Title: solute carrier family 25 (mitochondrial carrier (SLC25A4), Equus caballus

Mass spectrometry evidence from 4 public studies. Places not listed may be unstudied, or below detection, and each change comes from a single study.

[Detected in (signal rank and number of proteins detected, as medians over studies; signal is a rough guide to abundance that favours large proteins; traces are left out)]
  left ventricle | #50 of 3600 (2 studies, 42 to 58)
  left atrium | #53 of 3100 (3 studies, 48 to 81)
  right ventricle | #86 of 4600 (1 study)
  right atrium | #87 of 3900 (2 studies, 60 to 110)
  deep digital flexor tendon | #1400 of 3900 (1 study)
  superficial digital flexor tendon | #1700 of 4600 (1 study)
  common digital extensor tendon | #1700 of 3800 (1 study)